Ccdc186 Coiled-coil domain containing 186, Rattus norvegicus

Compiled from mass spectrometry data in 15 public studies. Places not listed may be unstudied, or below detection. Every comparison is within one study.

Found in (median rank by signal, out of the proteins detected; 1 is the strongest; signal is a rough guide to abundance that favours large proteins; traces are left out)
• cultured neuronal cells — no. 1900 of 6300 (1 study)
• spermatids — no. 1900 of 4200 (1 study)
• cerebellum molecular layer — no. 2200 of 5100 (1 study)
• INS-1 cells — no. 2400 of 5000 (1 study)
• spermatocytes — no. 2300 of 4300 (1 study)
• PC12 cells — no. 2200 of 3900 (1 study)
• neurointermediate lobe of pituitary — no. 3000 of 7000 (1 study)
• primitive heart tube — no. 3300 of 7100 (1 study)
• heart primordium — no. 3600 of 7200 (1 study)
• cerebellar white matter — no. 3000 of 4900 (1 study)
• INS-1E cells — no. 4400 of 10000 (1 study)
• cortical neurons — no. 3200 of 4700 (1 study)
• NR8383 cells — no. 3800 of 6000 (1 study)
• frontal cortex — no. 4200 of 6700 (1 study)
• testis — no. 3800 of 5600 (1 study)
• kidney — no. 5300 of 7600 (2 studies, 5000 to 5600)

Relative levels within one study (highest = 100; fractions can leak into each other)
• fractions of INS-1E cells: cytoplasm 100, whole 33, membranes 20, nucleus 9

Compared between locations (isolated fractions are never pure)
• Rattus norvegicus INS-1E cells; cytoplasm vs total lysate: 2.1× higher (n=3)
• Rattus norvegicus INS-1E cells; membrane fraction vs total lysate: 2× lower (n=3)
• Rattus norvegicus INS-1E cells; nucleus vs total lysate: 3.6× lower (n=3)

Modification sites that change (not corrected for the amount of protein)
• S747 and/or S750 phosphorylation (A0A0G2K8K1): differentiated rat L6 myotubes; DNP vs untreated: 2.9× higher (n=4)
• S747 and/or S750 phosphorylation (A0A0G2K8K1): differentiated rat L6 myotubes; aripiprazole vs untreated: 2.6× higher (n=4)
• S747 and/or S750 phosphorylation (A0A0G2K8K1): differentiated rat L6 myotubes; hyperosmotic stress vs untreated: 1.9× higher (n=3)